# Cell-surface glycoproteins of the human KOPN-8 B-ALL line (rows 1–134 of 2146)

KOPN-8 is a B-cell acute lymphoblastic leukaemia line carrying an MLL (KMT2A) rearrangement, a subtype with poor prognosis. Surface glycoproteins on live cells were labelled by periodate oxidation and biocytin hydrazide, captured on neutravidin beads and digested on the beads for label-free mass spectrometry. The goal was to find surface targets for CAR-T therapy.

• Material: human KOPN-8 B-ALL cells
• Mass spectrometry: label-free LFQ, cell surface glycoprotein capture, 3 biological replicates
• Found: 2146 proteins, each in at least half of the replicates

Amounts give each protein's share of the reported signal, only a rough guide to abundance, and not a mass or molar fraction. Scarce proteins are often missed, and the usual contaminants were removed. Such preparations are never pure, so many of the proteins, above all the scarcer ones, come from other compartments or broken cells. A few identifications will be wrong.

{"Rank": 1, "Gene name": "PTPRC", "Protein name": "Receptor-type tyrosine-protein phosphatase C", "Amount (ppm)": 69000, "Known location": "cell membrane and membrane raft"}
{"Rank": 2, "Gene name": "ACTG1", "Protein name": "Actin, cytoplasmic 2", "Amount (ppm)": 51000, "Known location": "cytoplasm and cytoskeleton"}
{"Rank": 3, "Gene name": "TUBA1B", "Protein name": "Tubulin alpha-1B chain", "Amount (ppm)": 29000, "Known location": "cytoplasm and cytoskeleton"}
{"Rank": 4, "Gene name": "HLA-A", "Protein name": "HLA class I histocompatibility antigen, A alpha chain", "Amount (ppm)": 26000, "Known location": "cell membrane and endoplasmic reticulum"}
{"Rank": 5, "Gene name": "TUBB4B", "Protein name": "Tubulin beta-4B chain", "Amount (ppm)": 23000, "Known location": "cytoplasm and cytoskeleton"}
{"Rank": 6, "Gene name": "CD44", "Protein name": "CD44 antigen", "Amount (ppm)": 21000, "Known location": "cell membrane and cell projection"}
{"Rank": 7, "Gene name": "CD38", "Protein name": "ADP-ribosyl cyclase/cyclic ADP-ribose hydrolase 1", "Amount (ppm)": 17000, "Known location": "cell surface and membrane"}
{"Rank": 8, "Gene name": "BSG", "Protein name": "Basigin", "Amount (ppm)": 15000, "Known location": "melanosome and cell membrane"}
{"Rank": 9, "Gene name": "SLC3A2", "Protein name": "Amino acid transporter heavy chain SLC3A2", "Amount (ppm)": 13000, "Known location": "apical cell membrane and cell membrane"}
{"Rank": 10, "Gene name": "TFRC", "Protein name": "Transferrin receptor protein 1", "Amount (ppm)": 11000, "Known location": "cell membrane and melanosome"}
{"Rank": 11, "Gene name": "VIM", "Protein name": "Vimentin", "Amount (ppm)": 11000, "Known location": "cytoplasm and cytoskeleton"}
{"Rank": 12, "Gene name": "ATP1B3", "Protein name": "Sodium/potassium-transporting ATPase subunit beta-3", "Amount (ppm)": 9800, "Known location": "apical cell membrane and basolateral cell membrane"}
{"Rank": 13, "Gene name": "PCDH9", "Protein name": "Protocadherin-9", "Amount (ppm)": 8900, "Known location": "cell membrane"}
{"Rank": 14, "Gene name": "ITGA4", "Protein name": "Integrin alpha-4", "Amount (ppm)": 8700, "Known location": "membrane"}
{"Rank": 15, "Gene name": "SPN", "Protein name": "Leukosialin", "Amount (ppm)": 8400, "Known location": "membrane and cell projection"}
{"Rank": 16, "Gene name": "TUBB", "Protein name": "Tubulin beta chain", "Amount (ppm)": 8200, "Known location": "cytoplasm and cytoskeleton"}
{"Rank": 17, "Gene name": "SLC1A5", "Protein name": "Neutral amino acid transporter B(0)", "Amount (ppm)": 7900, "Known location": "cell membrane and melanosome"}
{"Rank": 18, "Gene name": "RAN", "Protein name": "GTP-binding nuclear protein Ran", "Amount (ppm)": 7700, "Known location": "nucleus and cytoplasm"}
{"Rank": 19, "Gene name": "RPS3", "Protein name": "Small ribosomal subunit protein uS3", "Amount (ppm)": 7000, "Known location": "cytoplasm and nucleus"}
{"Rank": 20, "Gene name": "SLC4A7", "Protein name": "Sodium bicarbonate cotransporter 3", "Amount (ppm)": 6700, "Known location": "basolateral cell membrane and apical cell membrane"}
{"Rank": 21, "Gene name": "EEF1A1/EEF1A1P5", "Protein name": "Elongation factor 1-alpha 1", "Amount (ppm)": 6700, "Known location": "cytoplasm and nucleus"}
{"Rank": 22, "Gene name": "HNRNPU", "Protein name": "Heterogeneous nuclear ribonucleoprotein U", "Amount (ppm)": 6400, "Known location": "nucleus and chromosome"}
{"Rank": 23, "Gene name": "CD47", "Protein name": "Leukocyte surface antigen CD47", "Amount (ppm)": 6200, "Known location": "cell membrane"}
{"Rank": 24, "Gene name": "ITGAL", "Protein name": "Integrin alpha-L", "Amount (ppm)": 5900, "Known location": "cell membrane"}
{"Rank": 25, "Gene name": "PLXNC1", "Protein name": "Plexin-C1", "Amount (ppm)": 5700, "Known location": "membrane"}
{"Rank": 26, "Gene name": "MYH9", "Protein name": "Myosin-9", "Amount (ppm)": 5600, "Known location": "cytoplasm and cytoskeleton"}
{"Rank": 27, "Gene name": "ATP1A1", "Protein name": "Sodium/potassium-transporting ATPase subunit alpha-1", "Amount (ppm)": 5600, "Known location": "cell membrane and basolateral cell membrane"}
{"Rank": 28, "Gene name": "RPL4", "Protein name": "Large ribosomal subunit protein uL4", "Amount (ppm)": 5400, "Known location": "cytoplasm"}
{"Rank": 29, "Gene name": "HLA-DRB1", "Protein name": "HLA class II histocompatibility antigen, DRB1 beta chain", "Amount (ppm)": 5300, "Known location": "cell membrane and endoplasmic reticulum"}
{"Rank": 30, "Gene name": "ATP5F1A", "Protein name": "ATP synthase F(1) complex subunit alpha, mitochondrial", "Amount (ppm)": 5100, "Known location": "mitochondrion and cell membrane"}
{"Rank": 31, "Gene name": "PLXNB2", "Protein name": "Plexin-B2", "Amount (ppm)": 5100, "Known location": "cell membrane"}
{"Rank": 32, "Gene name": "HLA-B", "Protein name": "HLA class I histocompatibility antigen, B alpha chain", "Amount (ppm)": 5000, "Known location": "cell membrane and endoplasmic reticulum"}
{"Rank": 33, "Gene name": "PRKDC", "Protein name": "DNA-dependent protein kinase catalytic subunit", "Amount (ppm)": 4900, "Known location": "nucleus and nucleolus"}
{"Rank": 34, "Gene name": "SLC1A4", "Protein name": "Neutral amino acid transporter A", "Amount (ppm)": 4700, "Known location": "membrane and melanosome"}
{"Rank": 35, "Gene name": "RPS9", "Protein name": "Small ribosomal subunit protein uS4", "Amount (ppm)": 4700, "Known location": "cytoplasm and nucleus"}
{"Rank": 36, "Gene name": "CD19", "Protein name": "B-lymphocyte antigen CD19", "Amount (ppm)": 4700, "Known location": "cell membrane and membrane raft"}
{"Rank": 37, "Gene name": "SIT1", "Protein name": "Signaling threshold-regulating transmembrane adapter 1", "Amount (ppm)": 4500, "Known location": "cell membrane"}
{"Rank": 38, "Gene name": "RPS2", "Protein name": "Small ribosomal subunit protein uS5", "Amount (ppm)": 4400, "Known location": "cytoplasm and nucleus"}
{"Rank": 39, "Gene name": "RPS11", "Protein name": "Small ribosomal subunit protein uS17", "Amount (ppm)": 4400, "Known location": "cytoplasm and nucleus"}
{"Rank": 40, "Gene name": "H4C1", "Protein name": "Histone H4", "Amount (ppm)": 4300, "Known location": "nucleus and chromosome"}
{"Rank": 41, "Gene name": "B2M", "Protein name": "Beta-2-microglobulin", "Amount (ppm)": 4300, "Known location": "secreted and cell surface"}
{"Rank": 42, "Gene name": "LGALS9", "Protein name": "Galectin-9", "Amount (ppm)": 4200, "Known location": "cytoplasm and nucleus"}
{"Rank": 43, "Gene name": "RPL13", "Protein name": "Large ribosomal subunit protein eL13", "Amount (ppm)": 4100, "Known location": "cytoplasm"}
{"Rank": 44, "Gene name": "HSP90AB1", "Protein name": "Heat shock protein HSP 90-beta", "Amount (ppm)": 4100, "Known location": "cytoplasm and melanosome"}
{"Rank": 45, "Gene name": "SLC7A5", "Protein name": "Large neutral amino acids transporter small subunit 1", "Amount (ppm)": 4100, "Known location": "apical cell membrane and cell membrane"}
{"Rank": 46, "Gene name": "HLA-DRA", "Protein name": "HLA class II histocompatibility antigen, DR alpha chain", "Amount (ppm)": 4000, "Known location": "cell membrane and endoplasmic reticulum"}
{"Rank": 47, "Gene name": "RPS3A", "Protein name": "Small ribosomal subunit protein eS1", "Amount (ppm)": 4000, "Known location": "cytoplasm and nucleus"}
{"Rank": 48, "Gene name": "SLC25A6", "Protein name": "ADP/ATP translocase 3", "Amount (ppm)": 3700, "Known location": "mitochondrion and membrane"}
{"Rank": 49, "Gene name": "RPL7", "Protein name": "Large ribosomal subunit protein uL30", "Amount (ppm)": 3600, "Known location": "cytoplasm"}
{"Rank": 50, "Gene name": "SLC44A2", "Protein name": "Choline transporter-like protein 2", "Amount (ppm)": 3600, "Known location": "cell membrane and mitochondrion"}
{"Rank": 51, "Gene name": "ITGB1", "Protein name": "Integrin beta-1", "Amount (ppm)": 3400, "Known location": "cell membrane and cell projection"}
{"Rank": 52, "Gene name": "ICAM3", "Protein name": "Intercellular adhesion molecule 3", "Amount (ppm)": 3400, "Known location": "membrane"}
{"Rank": 53, "Gene name": "SLC12A2", "Protein name": "Solute carrier family 12 member 2", "Amount (ppm)": 3400, "Known location": "basolateral cell membrane"}
{"Rank": 54, "Gene name": "ITGB2", "Protein name": "Integrin beta-2", "Amount (ppm)": 3300, "Known location": "cell membrane and membrane raft"}
{"Rank": 55, "Gene name": "CSPG4", "Protein name": "Chondroitin sulfate proteoglycan 4", "Amount (ppm)": 3100, "Known location": "cell membrane and apical cell membrane"}
{"Rank": 56, "Gene name": "RAC2", "Protein name": "Ras-related C3 botulinum toxin substrate 2", "Amount (ppm)": 3000, "Known location": "cytoplasm"}
{"Rank": 57, "Gene name": "RPL37A", "Protein name": "Large ribosomal subunit protein eL43", "Amount (ppm)": 3000, "Known location": "cytoplasm"}
{"Rank": 58, "Gene name": "RPL23", "Protein name": "Large ribosomal subunit protein uL14", "Amount (ppm)": 2900, "Known location": "cytoplasm"}
{"Rank": 59, "Gene name": "MCM7", "Protein name": "DNA replication licensing factor MCM7", "Amount (ppm)": 2900, "Known location": "nucleus and chromosome"}
{"Rank": 60, "Gene name": "ABCC1", "Protein name": "Multidrug resistance-associated protein 1", "Amount (ppm)": 2900, "Known location": "cell membrane and basolateral cell membrane"}
{"Rank": 61, "Gene name": "SEMA4D", "Protein name": "Semaphorin-4D", "Amount (ppm)": 2900, "Known location": "cell membrane"}
{"Rank": 62, "Gene name": "ENO1", "Protein name": "Alpha-enolase", "Amount (ppm)": 2800, "Known location": "cytoplasm and cell membrane"}
{"Rank": 63, "Gene name": "RPL10", "Protein name": "Large ribosomal subunit protein uL16", "Amount (ppm)": 2800, "Known location": "cytoplasm"}
{"Rank": 64, "Gene name": "TUFM", "Protein name": "Elongation factor Tu, mitochondrial", "Amount (ppm)": 2700, "Known location": "mitochondrion"}
{"Rank": 65, "Gene name": "TOP2B", "Protein name": "DNA topoisomerase 2-beta", "Amount (ppm)": 2600, "Known location": "nucleus and nucleolus"}
{"Rank": 66, "Gene name": "SLC29A1", "Protein name": "Equilibrative nucleoside transporter 1", "Amount (ppm)": 2600, "Known location": "basolateral cell membrane and apical cell membrane"}
{"Rank": 67, "Gene name": "NPTN", "Protein name": "Neuroplastin", "Amount (ppm)": 2500, "Known location": "cell membrane and postsynaptic density"}
{"Rank": 68, "Gene name": "BST2", "Protein name": "Bone marrow stromal antigen 2", "Amount (ppm)": 2500, "Known location": "Golgi and cell membrane"}
{"Rank": 69, "Gene name": "ANO6", "Protein name": "Anoctamin-6", "Amount (ppm)": 2500, "Known location": "cell membrane"}
{"Rank": 70, "Gene name": "HSPA8", "Protein name": "Heat shock cognate 71 kDa protein", "Amount (ppm)": 2400, "Known location": "cytoplasm and melanosome"}
{"Rank": 71, "Gene name": "DYNC1H1", "Protein name": "Cytoplasmic dynein 1 heavy chain 1", "Amount (ppm)": 2400, "Known location": "cytoplasm and cytoskeleton"}
{"Rank": 72, "Gene name": "RPL17", "Protein name": "Large ribosomal subunit protein uL22", "Amount (ppm)": 2400, "Known location": "cytoplasm"}
{"Rank": 73, "Gene name": "CD53", "Protein name": "Leukocyte surface antigen CD53", "Amount (ppm)": 2400, "Known location": "cell membrane and cell junction"}
{"Rank": 74, "Gene name": "ICAM2", "Protein name": "Intercellular adhesion molecule 2", "Amount (ppm)": 2300, "Known location": "membrane and cell projection"}
{"Rank": 75, "Gene name": "PKM", "Protein name": "Pyruvate kinase PKM", "Amount (ppm)": 2300, "Known location": "cytoplasm and nucleus"}
{"Rank": 76, "Gene name": "CD72", "Protein name": "B-cell differentiation antigen CD72", "Amount (ppm)": 2300, "Known location": "membrane"}
{"Rank": 77, "Gene name": "RPL11", "Protein name": "Large ribosomal subunit protein uL5", "Amount (ppm)": 2200, "Known location": "nucleus and nucleolus"}
{"Rank": 78, "Gene name": "EMB", "Protein name": "Embigin", "Amount (ppm)": 2100, "Known location": "cell membrane and synapse"}
{"Rank": 79, "Gene name": "SLC2A1", "Protein name": "Solute carrier family 2, facilitated glucose transporter member 1", "Amount (ppm)": 2000, "Known location": "cell membrane and melanosome"}
{"Rank": 80, "Gene name": "ITGB7", "Protein name": "Integrin beta-7", "Amount (ppm)": 2000, "Known location": "cell membrane"}
{"Rank": 81, "Gene name": "PTPRA", "Protein name": "Receptor-type tyrosine-protein phosphatase alpha", "Amount (ppm)": 2000, "Known location": "cell membrane and cell junction"}
{"Rank": 82, "Gene name": "PARP1", "Protein name": "Poly [ADP-ribose] polymerase 1", "Amount (ppm)": 2000, "Known location": "chromosome and nucleus"}
{"Rank": 83, "Gene name": "ADGRE5", "Protein name": "Adhesion G protein-coupled receptor E5", "Amount (ppm)": 2000, "Known location": "cell membrane and secreted"}
{"Rank": 84, "Gene name": "PCDH10", "Protein name": "Protocadherin-10", "Amount (ppm)": 2000, "Known location": "cell membrane"}
{"Rank": 85, "Gene name": "SLC12A7", "Protein name": "Solute carrier family 12 member 7", "Amount (ppm)": 1900, "Known location": "cell membrane"}
{"Rank": 86, "Gene name": "ABCC4", "Protein name": "ATP-binding cassette sub-family C member 4", "Amount (ppm)": 1900, "Known location": "basolateral cell membrane and apical cell membrane"}
{"Rank": 87, "Gene name": "UQCRC2", "Protein name": "Cytochrome b-c1 complex subunit 2, mitochondrial", "Amount (ppm)": 1900, "Known location": "mitochondrion"}
{"Rank": 88, "Gene name": "RACK1", "Protein name": "Small ribosomal subunit protein RACK1", "Amount (ppm)": 1900, "Known location": "cell membrane and cytoplasm"}
{"Rank": 89, "Gene name": "CNNM3", "Protein name": "Metal transporter CNNM3", "Amount (ppm)": 1900, "Known location": "cell membrane"}
{"Rank": 90, "Gene name": "RPL35A", "Protein name": "Large ribosomal subunit protein eL33", "Amount (ppm)": 1900, "Known location": "cytoplasm"}
{"Rank": 91, "Gene name": "PRDX1", "Protein name": "Peroxiredoxin-1", "Amount (ppm)": 1900, "Known location": "cytoplasm and melanosome"}
{"Rank": 92, "Gene name": "CD99", "Protein name": "CD99 antigen", "Amount (ppm)": 1900, "Known location": "membrane"}
{"Rank": 93, "Gene name": "RPS23", "Protein name": "Small ribosomal subunit protein uS12", "Amount (ppm)": 1900, "Known location": "cytoplasm and cytosol"}
{"Rank": 94, "Gene name": "RPL28", "Protein name": "Large ribosomal subunit protein eL28", "Amount (ppm)": 1800, "Known location": "cytoplasm"}
{"Rank": 95, "Gene name": "RPLP2", "Protein name": "Large ribosomal subunit protein P2", "Amount (ppm)": 1800, "Known location": ""}
{"Rank": 96, "Gene name": "LY75", "Protein name": "Lymphocyte antigen 75", "Amount (ppm)": 1800, "Known location": "membrane"}
{"Rank": 97, "Gene name": "RPS15A", "Protein name": "Small ribosomal subunit protein uS8", "Amount (ppm)": 1700, "Known location": "cytoplasm and nucleus"}
{"Rank": 98, "Gene name": "RPS27", "Protein name": "Small ribosomal subunit protein eS27", "Amount (ppm)": 1700, "Known location": "cytoplasm and nucleus"}
{"Rank": 99, "Gene name": "GAPDH", "Protein name": "Glyceraldehyde-3-phosphate dehydrogenase", "Amount (ppm)": 1600, "Known location": "cytoplasm and cytosol"}
{"Rank": 100, "Gene name": "RPS7", "Protein name": "Small ribosomal subunit protein eS7", "Amount (ppm)": 1600, "Known location": "cytoplasm and cytoskeleton"}
{"Rank": 101, "Gene name": "IGSF8", "Protein name": "Immunoglobulin superfamily member 8", "Amount (ppm)": 1600, "Known location": "cell membrane"}
{"Rank": 102, "Gene name": "RPS14", "Protein name": "Small ribosomal subunit protein uS11", "Amount (ppm)": 1600, "Known location": "cytoplasm and nucleus"}
{"Rank": 103, "Gene name": "SMARCA5", "Protein name": "SWI/SNF-related matrix-associated actin-dependent regulator of chromatin subfamily A member 5", "Amount (ppm)": 1600, "Known location": "nucleus and chromosome"}
{"Rank": 104, "Gene name": "RPL21", "Protein name": "Large ribosomal subunit protein eL21", "Amount (ppm)": 1600, "Known location": "cytoplasm and cytosol"}
{"Rank": 105, "Gene name": "ICAM1", "Protein name": "Intercellular adhesion molecule 1", "Amount (ppm)": 1600, "Known location": "membrane"}
{"Rank": 106, "Gene name": "ATP5F1B", "Protein name": "ATP synthase F(1) complex subunit beta, mitochondrial", "Amount (ppm)": 1600, "Known location": "mitochondrion"}
{"Rank": 107, "Gene name": "INSR", "Protein name": "Insulin receptor", "Amount (ppm)": 1600, "Known location": "cell membrane and late endosome"}
{"Rank": 108, "Gene name": "ATP11C", "Protein name": "Phospholipid-transporting ATPase IG", "Amount (ppm)": 1600, "Known location": "cell membrane and endoplasmic reticulum"}
{"Rank": 109, "Gene name": "H3C15", "Protein name": "Histone H3.2", "Amount (ppm)": 1600, "Known location": "nucleus and chromosome"}
{"Rank": 110, "Gene name": "FLT3", "Protein name": "Receptor-type tyrosine-protein kinase FLT3", "Amount (ppm)": 1500, "Known location": "membrane and endoplasmic reticulum"}
{"Rank": 111, "Gene name": "MCM6", "Protein name": "DNA replication licensing factor MCM6", "Amount (ppm)": 1500, "Known location": "nucleus and chromosome"}
{"Rank": 112, "Gene name": "RPL26", "Protein name": "Large ribosomal subunit protein uL24", "Amount (ppm)": 1500, "Known location": "cytoplasm"}
{"Rank": 113, "Gene name": "RPN1", "Protein name": "Dolichyl-diphosphooligosaccharide--protein glycosyltransferase subunit 1", "Amount (ppm)": 1500, "Known location": "endoplasmic reticulum and melanosome"}
{"Rank": 114, "Gene name": "RPL18", "Protein name": "Large ribosomal subunit protein eL18", "Amount (ppm)": 1500, "Known location": "cytoplasm and cytosol"}
{"Rank": 115, "Gene name": "SLC38A1", "Protein name": "Sodium-coupled neutral amino acid symporter 1", "Amount (ppm)": 1500, "Known location": "cell membrane"}
{"Rank": 116, "Gene name": "MKI67", "Protein name": "Proliferation marker protein Ki-67", "Amount (ppm)": 1500, "Known location": "chromosome and nucleus"}
{"Rank": 117, "Gene name": "RPL13A", "Protein name": "Large ribosomal subunit protein uL13", "Amount (ppm)": 1500, "Known location": "cytoplasm"}
{"Rank": 118, "Gene name": "NUMA1", "Protein name": "Nuclear mitotic apparatus protein 1", "Amount (ppm)": 1400, "Known location": "nucleus and nucleoplasm"}
{"Rank": 119, "Gene name": "HSP90B1", "Protein name": "Endoplasmin", "Amount (ppm)": 1400, "Known location": "endoplasmic reticulum and sarcoplasmic reticulum lumen"}
{"Rank": 120, "Gene name": "TRPV2", "Protein name": "Transient receptor potential cation channel subfamily V member 2", "Amount (ppm)": 1400, "Known location": "cell membrane and cytoplasm"}
{"Rank": 121, "Gene name": "RPL18A", "Protein name": "Large ribosomal subunit protein eL20", "Amount (ppm)": 1400, "Known location": "cytoplasm"}
{"Rank": 122, "Gene name": "MELTF", "Protein name": "Melanotransferrin", "Amount (ppm)": 1400, "Known location": "cell membrane"}
{"Rank": 123, "Gene name": "RPS26/RPS26P11", "Protein name": "Small ribosomal subunit protein eS26", "Amount (ppm)": 1400, "Known location": "cytoplasm and cytosol"}
{"Rank": 124, "Gene name": "RPS16", "Protein name": "Small ribosomal subunit protein uS9", "Amount (ppm)": 1400, "Known location": "cytoplasm and nucleus"}
{"Rank": 125, "Gene name": "PCCA", "Protein name": "Propionyl-CoA carboxylase alpha chain, mitochondrial", "Amount (ppm)": 1300, "Known location": "mitochondrion"}
{"Rank": 126, "Gene name": "PFKL", "Protein name": "ATP-dependent 6-phosphofructokinase, liver type", "Amount (ppm)": 1300, "Known location": "cytoplasm"}
{"Rank": 127, "Gene name": "RPS27A/UBB/UBC", "Protein name": "Ubiquitin-ribosomal protein eS31 fusion protein", "Amount (ppm)": 1300, "Known location": "cytoplasm and nucleus"}
{"Rank": 128, "Gene name": "RPL3", "Protein name": "Large ribosomal subunit protein uL3", "Amount (ppm)": 1300, "Known location": "nucleus and nucleolus"}
{"Rank": 129, "Gene name": "GYPC", "Protein name": "Glycophorin-C", "Amount (ppm)": 1300, "Known location": "cell membrane"}
{"Rank": 130, "Gene name": "ENPP1", "Protein name": "Ectonucleotide pyrophosphatase/phosphodiesterase family member 1", "Amount (ppm)": 1300, "Known location": "cell membrane and basolateral cell membrane"}
{"Rank": 131, "Gene name": "HSPA5", "Protein name": "Endoplasmic reticulum chaperone BiP", "Amount (ppm)": 1300, "Known location": "endoplasmic reticulum and melanosome"}
{"Rank": 132, "Gene name": "HSPD1", "Protein name": "60 kDa heat shock protein, mitochondrial", "Amount (ppm)": 1300, "Known location": "mitochondrion"}
{"Rank": 133, "Gene name": "USP34", "Protein name": "Ubiquitin carboxyl-terminal hydrolase 34", "Amount (ppm)": 1200, "Known location": ""}
{"Rank": 134, "Gene name": "PFKP", "Protein name": "ATP-dependent 6-phosphofructokinase, platelet type", "Amount (ppm)": 1200, "Known location": "cytoplasm"}

CD45 (PTPRC) is the most intense protein, and CD44, CD38, basigin, CD19, integrin alpha-4 and HLA class I and II chains are also prominent. The protocadherin PCDH9 ranks unusually high for a leukaemia line. Cytoskeletal and ribosomal proteins reflect intracellular carry-over in the enrichment.